# SLC29A1 (Heat shock protein 90 alpha family class B member 1) in Macaca mulatta [F7GST2]

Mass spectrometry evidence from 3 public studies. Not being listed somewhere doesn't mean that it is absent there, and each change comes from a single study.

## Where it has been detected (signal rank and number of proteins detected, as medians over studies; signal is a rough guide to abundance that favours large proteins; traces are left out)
* primary visual cortex	rank 130 of 1200 (1 study)
* entorhinal cortex	rank 140 of 1300 (1 study)
* dorsolateral prefrontal cortex	rank 160 of 1100 (1 study)
* seminal plasma	rank 410 of 1600 (1 study)
* thyroid gland	rank 1800 of 5000 (1 study)
* carotid artery	rank 1700 of 4500 (1 study)
* thymus	rank 3000 of 6800 (1 study)
* pancreas	rank 3600 of 5300 (1 study)
* hypothalamus	rank 4200 of 6100 (1 study)
* pituitary gland	rank 4600 of 7200 (1 study)